## PF3D7_1405600 Ribonucleoside-diphosphate reductase small chain, putative, Plasmodium falciparum

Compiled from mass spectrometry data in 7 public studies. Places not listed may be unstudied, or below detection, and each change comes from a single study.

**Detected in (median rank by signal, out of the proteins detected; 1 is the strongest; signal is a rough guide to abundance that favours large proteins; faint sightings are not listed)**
  stage V gametocytes [#120 of 2300 (1 study)]
  asexual blood stage (Plasmodium falciparum with Homo sapiens) [#560 of 5900 (1 study)]
  gametocytes [#620 of 4300 (1 study)]
  cultured cells [#620 of 3800 (2 studies, 480 to 760)]
  cultured cells (Plasmodium falciparum with Homo sapiens) [#1200 of 2500 (1 study)]

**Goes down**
  Plasmodium falciparum IGP2 gametocytes in cultured human red blood cells | DPL deletion vs wild type, day 9 | 1.6x (n=4)

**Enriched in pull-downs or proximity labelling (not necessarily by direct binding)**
  anti-HA immunoprecipitates from Plasmodium falciparum DiCre clone II3 parasites in human erythrocytes at 16 h post-invasion | PfAP2-P-3HA pull-down vs control pull-down | quantified only in PfAP2-P-3HA IP (n=3)
  streptavidin pull-downs from schizont-stage Plasmodium falciparum NF54 parasites cultured in human erythrocytes | PfSAMS-GFP-BirA pull-down vs wild-type NF54 control pull-down | 3.1x (n=3)